# PNT1 (Pentamidine resistance factor, mitochondrial) in Saccharomyces cerevisiae

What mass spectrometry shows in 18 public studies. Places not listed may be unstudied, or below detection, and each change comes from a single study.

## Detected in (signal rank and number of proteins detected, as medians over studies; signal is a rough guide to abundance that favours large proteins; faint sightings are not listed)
  cultured cells  #2300 of 3900 (9 studies, middle half 2300 to 2600)

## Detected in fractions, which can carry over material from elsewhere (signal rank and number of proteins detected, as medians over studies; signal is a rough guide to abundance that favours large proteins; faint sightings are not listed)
  cultured cells, mitochondria  #700 of 2600 (5 studies, 300 to 1100)
  cultured cells, 3,000 g pellet  #960 of 3900 (1 study)

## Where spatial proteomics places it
  mitochondrion  yeast cells

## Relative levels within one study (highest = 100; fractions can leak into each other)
  fractions of cultured cells: 3,000 g pellet 100, 1,000 g pellet 61, 24,000 g pellet 39, 6,000 g pellet 20, down to 12,000 g pellet 10

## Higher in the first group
  diploid wine yeast Saccharomyces cerevisiae cultures grown in the glycerol evolution medium (glycerol, phenylalanine, threonine); glycerol-evolved clones vs parental strain, grown in the glycerol evolution medium: 2x (n=3)
  whole cells of Saccharomyces cerevisiae strain BY4741; oleate vs glucose as carbon source: 2.3x (n=4)

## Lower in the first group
  Saccharomyces cerevisiae chemostat cultures at dilution rate 0.2 per hour; nitrogen limitation (C/N 30) vs carbon limitation: 1.5x (n=2)
  Saccharomyces cerevisiae chemostat cultures at dilution rate 0.2 per hour; nitrogen limitation (C/N 50) vs carbon limitation: 1.9x (n=2)
  Saccharomyces cerevisiae chemostat cultures at dilution rate 0.2 per hour; nitrogen limitation (C/N 115) vs carbon limitation: 2.5x (n=2)
  haploid Saccharomyces cerevisiae cells grown in SCD medium; prior heat shock vs no heat shock, 1 h glucose starvation: 1.7x (n=4)

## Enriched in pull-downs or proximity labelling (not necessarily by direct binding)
  GFP-Trap pull-downs from baker's yeast cells; Utp18-GFP pull-down vs GFP alone, both with b2-DHFR clogger induced: quantified only in Utp18 clogger (n=4)
  anti-V5 pull-downs of V5-Pdr3 from W303 yeast cells vs anti-V5 pull-downs from W303 yeast cells (no V5 tag control); V5-Pdr3 pull-down vs untagged control, both under import stress: 6.6x (n=2)